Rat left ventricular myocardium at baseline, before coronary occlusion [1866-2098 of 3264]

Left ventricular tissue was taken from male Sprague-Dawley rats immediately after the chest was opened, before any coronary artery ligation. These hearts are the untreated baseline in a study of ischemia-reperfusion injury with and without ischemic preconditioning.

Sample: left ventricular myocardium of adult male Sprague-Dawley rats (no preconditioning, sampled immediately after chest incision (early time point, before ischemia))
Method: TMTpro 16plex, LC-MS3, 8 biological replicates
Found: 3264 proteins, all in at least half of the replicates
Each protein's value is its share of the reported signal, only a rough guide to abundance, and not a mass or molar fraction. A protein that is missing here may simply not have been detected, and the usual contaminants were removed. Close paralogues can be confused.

1866. Rasip1 (Ras interacting protein 1) | 84 ppm
1867. Prpf40a (Pre-mRNA-processing factor 40 homolog A) | 84 ppm
1868. Gbp2 (Guanylate-binding protein 2) | 84 ppm, detected in 4 of 8
1869. Sf3b5 (Splicing factor 3B subunit 5) | 84 ppm
1870. Cops5 (COP9 (Constitutive photomorphogenic) homolog, subunit 5 (Arabidopsis thaliana)) | 84 ppm
1871. Fus (FUS RNA-binding protein) | 84 ppm
1872. Gykl1 (Glycerol kinase) | 84 ppm, detected in 4 of 8
1873. Dek (Protein DEK) | 83 ppm
1874. Ctsh (Pro-cathepsin H) | 83 ppm
1875. Tnpo1 (Transportin 1) | 83 ppm, detected in 4 of 8
1876. Bicd2 (BICD cargo adaptor 2) | 83 ppm
1877. Ccdc22 (Coiled-coil domain-containing protein 22) | 83 ppm, detected in 4 of 8
1878. Pkn1 (Serine/threonine-protein kinase N1) | 83 ppm
1879. Fasn (Fatty acid synthase) | 83 ppm
1880. Serpinf2 (RCG33981, isoform CRA_a) | 83 ppm, detected in 4 of 8
1881. Nudt5 (ADP-sugar pyrophosphatase) | 83 ppm
1882. Mpp6 (Membrane palmitoylated protein 6) | 83 ppm
1883. Hnrnph1 (Heterogeneous nuclear ribonucleoprotein H) | 83 ppm
1884. Cd9 (CD9 antigen) | 83 ppm
1885. Tsc22d4 (TSC22 domain family protein 4) | 83 ppm
1886. Nqo1 (NAD(P)H dehydrogenase [quinone] 1) | 83 ppm, detected in 4 of 8
1887. Rab3gap2 (Rab3 GTPase-activating protein non-catalytic subunit) | 83 ppm
1888. Ddx39a (ATP-dependent RNA helicase DDX39A) | 83 ppm
1889. Gadd45gip1 (Large ribosomal subunit protein mL64) | 82 ppm
1890. Parp3 (Poly (ADP-ribose) polymerase family, member 3) | 82 ppm
1891. Epdr1 (Mammalian ependymin-related protein 1) | 82 ppm
1892. Guf1 (Translation factor GUF1, mitochondrial) | 82 ppm
1893. Asap2 (ArfGAP with SH3 domain, ankyrin repeat and PH domain 2) | 82 ppm
1894. Pdcl3 (Phosducin-like protein 3) | 82 ppm, detected in 4 of 8
1895. Ppm1b (Protein-serine/threonine phosphatase) | 82 ppm
1896. Lrrc39 (Leucine-rich repeat-containing protein 39) | 82 ppm
1897. LOC100912427 (Nuclease-sensitive element-binding protein 1-like) | 82 ppm
1898. Flad1 (FAD synthase) | 82 ppm
1899. LOC100361008 (Cytochrome c oxidase subunit 5A, mitochondrial-like) | 82 ppm, detected in 4 of 8
1900. Col1a2 (Collagen alpha-2(I) chain) | 82 ppm
1901. Cnot1 (CCR4-NOT transcription complex, subunit 1) | 81 ppm
1902. Gnb1 (Guanine nucleotide-binding protein G(I)/G(S)/G(T) subunit beta-1) | 81 ppm
1903. Bag5 (BAG family molecular chaperone regulator 5) | 81 ppm, detected in 4 of 8
1904. Tmem186 (Transmembrane protein 186) | 81 ppm
1905. Pde12 (2',5'-phosphodiesterase 12) | 81 ppm, detected in 4 of 8
1906. G6pdx (Glucose-6-phosphate 1-dehydrogenase) | 81 ppm
1907. Epb42 (Protein-glutamine gamma-glutamyltransferase) | 81 ppm
1908. Clec3b (C-type lectin domain family 3, member B) | 81 ppm
1909. Aldh3a2 (Aldehyde dehydrogenase family 3 member A2) | 81 ppm, detected in 4 of 8
1910. ICAD-S (Caspase-activated deoxyribonuclease inhibitor short form) | 81 ppm
1911. Eif2s2 (Eukaryotic translation initiation factor 2 subunit beta) | 81 ppm
1912. Marcks (Myristoylated alanine-rich C-kinase substrate) | 81 ppm
1913. Abhd10 (Palmitoyl-protein thioesterase ABHD10, mitochondrial) | 81 ppm
1914. Cacna2d2 (Voltage-dependent calcium channel subunit alpha-2/delta-2) | 81 ppm
1915. Mmaa (Metabolism of cobalamin-associated A) | 81 ppm
1916. Dcxr (L-xylulose reductase) | 81 ppm
1917. Bag6 (Large proline-rich protein BAG6) | 81 ppm
1918. Glrx5 (Glutaredoxin 5) | 80 ppm
1919. Gpcpd1 (Glycerophosphocholine phosphodiesterase GPCPD1) | 80 ppm, detected in 4 of 8
1920. Tor1aip1 (Torsin-1A-interacting protein 1) | 80 ppm
1921. Prune1 (Exopolyphosphatase PRUNE1) | 80 ppm, detected in 4 of 8
1922. Arfgap2 (ADP-ribosylation factor GTPase-activating protein 2) | 80 ppm
1923. Kyat1 (Kynurenine--oxoglutarate transaminase 1) | 80 ppm
1924. Tom1 (Target of myb1 membrane-trafficking protein) | 80 ppm
1925. Gmppa (Mannose-1-phosphate guanyltransferase alpha) | 80 ppm
1926. Eif4a3 (Eukaryotic initiation factor 4A-III) | 80 ppm, detected in 4 of 8
1927. Emc7 (ER membrane protein complex subunit 7) | 79 ppm
1928. Cacybp (Calcyclin-binding protein) | 79 ppm, detected in 4 of 8
1929. Sept8 (Septin) | 79 ppm, detected in 4 of 8
1930. LOC691921 (Ubiquinol-cytochrome c reductase complex assembly factor 6) | 79 ppm
1931. Mrpl55 (Mitochondrial ribosomal protein L55) | 79 ppm
1932. Ap3m1 (AP-3 complex subunit mu-1) | 79 ppm
1933. Dynll1 (Dynein light chain 1, cytoplasmic) | 79 ppm
1934. Rnf114 (E3 ubiquitin-protein ligase RNF114) | 79 ppm
1935. Cox14 (Cytochrome c oxidase assembly protein COX14) | 79 ppm
1936. Nars (Asparaginyl-tRNA synthetase 1) | 79 ppm, detected in 4 of 8
1937. Vps36 (Vacuolar protein-sorting-associated protein 36) | 78 ppm
1938. Glg1 (Golgi apparatus protein 1) | 78 ppm
1939. Stxbp3 (Syntaxin binding protein 3, isoform CRA_a) | 78 ppm
1940. Gcat (Glycine C-acetyltransferase) | 78 ppm
1941. Cmas (N-acylneuraminate cytidylyltransferase) | 78 ppm
1942. Cd99 (Cd99 protein) | 78 ppm
1943. Ctsa (Cathepsin A) | 78 ppm, detected in 4 of 8
1944. Plgrkt (Plasminogen receptor (KT)) | 78 ppm
1945. Carnmt1 (Carnosine N-methyltransferase) | 78 ppm
1946. Pcbd2 (4a-hydroxytetrahydrobiopterin dehydratase) | 77 ppm
1947. Arhgef10l (Rho guanine nucleotide exchange factor 10-like) | 77 ppm, detected in 4 of 8
1948. Gmfb (Glia maturation factor beta) | 77 ppm
1949. Epn1 (Epsin-1) | 77 ppm
1950. Timm50 (Translocase of inner mitochondrial membrane 50) | 77 ppm, detected in 4 of 8
1951. Septin11 (Septin-11) | 77 ppm
1952. Ciao3 (Cytosolic iron-sulfur assembly component 3) | 77 ppm
1953. LOC134483981 (High mobility group protein B1-like) | 77 ppm
1954. Susd2 (Sushi domain-containing 2) | 77 ppm
1955. Rps27 (Small ribosomal subunit protein eS27) | 76 ppm, detected in 4 of 8
1956. Palm (Paralemmin-1) | 76 ppm
1957. Rab5a (Ras-related protein Rab-5A) | 76 ppm
1958. Hscb (HscB mitochondrial iron-sulfur cluster co-chaperone) | 76 ppm
1959. Mrpl22 (Large ribosomal subunit protein uL22m) | 76 ppm, detected in 4 of 8
1960. Cfi (Complement factor I) | 76 ppm
1961. Nrap (Nebulin-related-anchoring protein) | 76 ppm
1962. Itga5 (Integrin subunit alpha 5) | 76 ppm
1963. Gpam (Glycerol-3-phosphate acyltransferase 1, mitochondrial) | 76 ppm
1964. Sf3a2 (Splicing factor 3A subunit 2) | 75 ppm
1965. Mtpn (Myotrophin) | 75 ppm
1966. Memo1 (Protein MEMO1) | 75 ppm, detected in 4 of 8
1967. Rnf14 (Ring finger protein 14) | 75 ppm
1968. Pycard (PYD and CARD domain-containing) | 75 ppm
1969. Ube2k (Ubiquitin-conjugating enzyme E2K) | 75 ppm
1970. Plin3 (Perilipin 3) | 75 ppm
1971. LOC314140 (Ribose-phosphate diphosphokinase) | 75 ppm
1972. Dnajc7 (Cytoplasmic CAR retention protein) | 75 ppm, detected in 4 of 8
1973. ND1 (NADH-ubiquinone oxidoreductase chain 1) | 74 ppm
1974. Sardh (Sarcosine dehydrogenase, mitochondrial) | 74 ppm
1975. Lancl1 (Glutathione S-transferase LANCL1) | 74 ppm
1976. Hdhd5 (Haloacid dehalogenase-like hydrolase domain-containing 5) | 74 ppm
1977. Pon1 (Serum paraoxonase/arylesterase 1) | 74 ppm
1978. Plpp3 (Phospholipid phosphatase 3) | 74 ppm, detected in 4 of 8
1979. Czib (CXXC motif-containing zinc-binding protein) | 74 ppm
1980. Aamdc (Adipogenesis-associated, Mth938 domain-containing) | 74 ppm
1981. Stam (Signal transducing adaptor molecule) | 74 ppm
1982. Rab27a (Ras-related protein Rab-27A) | 74 ppm, detected in 4 of 8
1983. Cmpk2 (Cytidine/uridine monophosphate kinase 2) | 74 ppm
1984. Q6LDP3 (Glutathione transferase) | 74 ppm
1985. Cnbp (CCHC-type zinc finger nucleic acid binding protein) | 74 ppm, detected in 4 of 8
1986. Mapre2 (Microtubule-associated protein RP/EB family member 2) | 74 ppm
1987. Erh (ERH, mRNA-splicing and mitosis factor) | 74 ppm
1988. Nit1 (Deaminated glutathione amidase) | 74 ppm
1989. Dera (Deoxyribose-phosphate aldolase) | 73 ppm
1990. Ociad1 (OCIA domain-containing protein 1) | 73 ppm
1991. Fundc2 (FUN14 domain-containing 2) | 73 ppm, detected in 4 of 8
1992. Pdk4 (Protein-serine/threonine kinase) | 73 ppm
1993. Mrpl20 (Mitochondrial ribosomal protein L20) | 73 ppm
1994. Cnn3 (Calponin-3) | 73 ppm
1995. Rhd (Blood group Rh(D) polypeptide) | 73 ppm
1996. Cav3 (Caveolin-3) | 73 ppm
1997. Exoc8 (Exocyst complex component 8) | 73 ppm, detected in 4 of 8
1998. Gns (N-acetylglucosamine-6-sulfatase) | 73 ppm
1999. Prodh1 (Proline dehydrogenase) | 73 ppm
2000. Abraxas2 (Abraxas 2, BRISC complex subunit) | 72 ppm, detected in 4 of 8
2001. Mrps10 (28S ribosomal protein S10, mitochondrial) | 72 ppm
2002. Ewsr1 (EWS RNA-binding protein 1) | 72 ppm
2003. Ufm1 (Ubiquitin-fold modifier 1) | 72 ppm, detected in 4 of 8
2004. Ppp1r13l (Protein phosphatase 1, regulatory subunit 13-like) | 72 ppm
2005. RGD1560212 (Similar to DNA segment, Chr 18, Wayne State University 98, expressed) | 72 ppm
2006. Hmbs (Porphobilinogen deaminase) | 72 ppm
2007. Iqgap2 (IQ motif-containing GTPase-activating protein 2) | 72 ppm
2008. Naga (Alpha-N-acetylgalactosaminidase) | 71 ppm
2009. Kank3 (KN motif and ankyrin repeat domains 3) | 71 ppm, detected in 4 of 8
2010. Csk (Tyrosine-protein kinase CSK) | 71 ppm, detected in 4 of 8
2011. Sec24c (SEC24 homolog C, COPII coat complex component) | 71 ppm
2012. Hmga1 (High mobility group protein HMG-I/HMG-Y) | 71 ppm
2013. Rbms1 (RNA-binding motif, single-stranded-interacting protein 1) | 71 ppm
2014. Slc2a4 (Solute carrier family 2, facilitated glucose transporter member 4) | 70 ppm
2015. Srp68 (Signal recognition particle subunit SRP68) | 70 ppm
2016. Slc25a46 (Mitochondrial outer membrane protein SLC25A46) | 70 ppm
2017. Mul1 (RING-type E3 ubiquitin transferase) | 70 ppm
2018. Arpc5 (Actin-related protein 2/3 complex subunit 5) | 70 ppm
2019. Mmrn2 (Multimerin 2) | 70 ppm
2020. Rac2 (Ras-related C3 botulinum toxin substrate 2 (Rho family, small GTP binding protein Rac2)) | 70 ppm
2021. Ppp2r5e (Serine/threonine-protein phosphatase 2A 56 kDa regulatory subunit) | 70 ppm, detected in 4 of 8
2022. Emd (Emd protein) | 70 ppm, detected in 4 of 8
2023. Mrps27 (Mitochondrial ribosomal protein S27) | 69 ppm, detected in 4 of 8
2024. Nubpl (NUBP iron-sulfur cluster assembly factor-like) | 69 ppm
2025. LOC652956 (55 kDa erythrocyte membrane protein) | 69 ppm
2026. Dnajc10 (DnaJ homolog subfamily C member 10) | 69 ppm, detected in 4 of 8
2027. Phka1 (Phosphorylase b kinase regulatory subunit alpha, skeletal muscle isoform) | 69 ppm
2028. Mff (Mitochondrial fission factor) | 69 ppm
2029. LOC100362479 (Ribosomal protein L15-like) | 69 ppm, detected in 4 of 8
2030. Cd1 (CD1 antigen) | 69 ppm
2031. Abhd14b (Putative protein-lysine deacylase ABHD14B) | 69 ppm
2032. Ntpcr (Nucleoside-triphosphatase, cancer-related) | 69 ppm
2033. Osbpl6 (Oxysterol-binding protein-like 6) | 69 ppm, detected in 4 of 8
2034. Hnrnph3 (Heterogeneous nuclear ribonucleoprotein H3) | 68 ppm, detected in 4 of 8
2035. Mrps24 (Mitochondrial ribosomal protein S24) | 68 ppm, detected in 4 of 8
2036. Basp1 (Brain acid soluble protein 1) | 68 ppm
2037. A0A8I6GKJ7 (Uncharacterized protein) | 68 ppm, detected in 4 of 8
2038. Trmt10c (tRNA methyltransferase 10 homolog C) | 68 ppm, detected in 4 of 8
2039. Rps15a (Small ribosomal subunit protein uS8) | 68 ppm, detected in 4 of 8
2040. Tsta3 (GDP-L-fucose synthase) | 68 ppm
2041. Tubb1 (Tubulin beta chain) | 68 ppm
2042. Prob1 (Proline-rich basic protein 1) | 68 ppm
2043. Steap4 (Ab1-219) | 68 ppm
2044. Nudt3 (Diphosphoinositol polyphosphate phosphohydrolase 1) | 68 ppm
2045. Mat2a (RCG56483, isoform CRA_b) | 68 ppm
2046. Parl (Presenilins-associated rhomboid-like protein, mitochondrial) | 68 ppm, detected in 4 of 8
2047. Mrpl45 (Mitochondrial ribosomal protein L45) | 68 ppm
2048. Ddost (Dolichyl-diphosphooligosaccharide--protein glycosyltransferase 48 kDa subunit) | 67 ppm
2049. Xpnpep3 (RCG59854, isoform CRA_b) | 67 ppm, detected in 4 of 8
2050. Mcat (Malonyl-CoA-acyl carrier protein transacylase) | 67 ppm, detected in 4 of 8
2051. Gps1 (COP9 signalosome complex subunit 1) | 67 ppm
2052. Uba3 (NEDD8-activating enzyme E1 catalytic subunit) | 67 ppm
2053. Nek7 (Serine/threonine-protein kinase Nek7) | 67 ppm
2054. A0A8I5ZWK4 (Uncharacterized protein) | 67 ppm
2055. Syce2 (Synaptonemal complex central element protein 2) | 67 ppm
2056. Abcd3 (ATP-binding cassette sub-family D member 3) | 67 ppm
2057. Ddrgk1 (DDRGK domain-containing protein 1) | 67 ppm
2058. Bcap29 (B-cell receptor-associated protein) | 67 ppm, detected in 4 of 8
2059. Ap1m1 (AP-1 complex subunit mu-1) | 67 ppm
2060. Arpc1a (Actin-related protein 2/3 complex subunit 1A) | 67 ppm
2061. RGD1566085 (Similar to pyridoxal (pyridoxine, vitamin B6) kinase) | 67 ppm
2062. Tars3 (Threonyl-tRNA synthetase 3) | 67 ppm, detected in 4 of 8
2063. Nars2 (Asparaginyl-tRNA synthetase 2, mitochondrial) | 67 ppm
2064. Rpl26 (Large ribosomal subunit protein uL24) | 67 ppm, detected in 4 of 8
2065. mrpl11 (Mitochondrial ribosomal protein L11) | 67 ppm, detected in 4 of 8
2066. Pdap1 (28 kDa heat- and acid-stable phosphoprotein) | 66 ppm
2067. Lrrc57 (Leucine-rich repeat-containing protein 57) | 66 ppm, detected in 4 of 8
2068. Q6MG12 (Uncharacterized protein C6orf136 homolog) | 66 ppm
2069. Abhd12 (Lysophosphatidylserine lipase ABHD12) | 66 ppm, detected in 4 of 8
2070. Ptp4a2 (Protein tyrosine phosphatase type IVA 2) | 66 ppm
2071. Cisd2 (Uncharacterized protein) | 66 ppm
2072. B2m (Beta-2-microglobulin) | 66 ppm, detected in 4 of 8
2073. Tollip (Toll-interacting protein) | 66 ppm, detected in 4 of 8
2074. Ube2v2 (Ubiquitin-conjugating enzyme E2 variant 2) | 66 ppm, detected in 4 of 8
2075. Timm10b (Mitochondrial import inner membrane translocase subunit Tim10 B) | 66 ppm
2076. Rftn1 (Raftlin lipid raft linker 1) | 66 ppm
2077. Exoc5 (Exocyst complex component 5) | 66 ppm, detected in 4 of 8
2078. Vps4b (Vacuolar protein sorting 4 homolog B) | 66 ppm
2079. Cdv3 (Protein CDV3 homolog) | 66 ppm
2080. Hdac2 (Histone deacetylase 2) | 66 ppm, detected in 4 of 8
2081. Elavl1 (ELAV-like protein 1) | 66 ppm
2082. Hip1 (Huntingtin-interacting protein 1) | 65 ppm, detected in 4 of 8
2083. Tomm5 (Translocase of outer mitochondrial membrane 5) | 65 ppm
2084. Lztfl1 (Leucine zipper transcription factor-like protein 1) | 65 ppm, detected in 4 of 8
2085. Mcu (Mitochondrial calcium uniporter) | 65 ppm
2086. Cd151 (CD151 antigen) | 65 ppm
2087. Gigyf2 (GRB10-interacting GYF protein 2) | 65 ppm, detected in 4 of 8
2088. Lgalsl (Galectin) | 65 ppm, detected in 4 of 8
2089. Mmab (Corrinoid adenosyltransferase) | 65 ppm, detected in 4 of 8
2090. Metap2 (Methionine aminopeptidase 2) | 64 ppm
2091. Acbd3 (Acyl-Coenzyme A binding domain containing 3) | 64 ppm
2092. Tomm20 (Mitochondrial import receptor subunit TOM20 homolog) | 64 ppm
2093. Hnrnph2 (Heterogeneous nuclear ribonucleoprotein H2) | 64 ppm
2094. Cul1 (Cullin 1) | 64 ppm
2095. Iba57 (Iron-sulfur cluster assembly factor IBA57) | 64 ppm
2096. Kpna1 (Importin subunit alpha-5) | 64 ppm
2097. Dctn6 (Dynactin subunit 6) | 64 ppm
2098. Mtdh (Metadherin, isoform CRA_a) | 64 ppm, detected in 4 of 8